## Glycine max LOC100794780 – CCT-beta

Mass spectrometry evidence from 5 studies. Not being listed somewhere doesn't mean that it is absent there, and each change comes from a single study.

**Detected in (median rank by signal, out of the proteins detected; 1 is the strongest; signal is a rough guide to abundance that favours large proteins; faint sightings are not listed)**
root	no. 180 of 5500 (1 study)
seed	no. 450 of 3500 (1 study)
alternative protein food	no. 930 of 4300 (1 study)
leaf (Glycine max with Tetranychus urticae)	no. 550 of 840 (1 study)
radicle	no. 2100 of 3100 (1 study)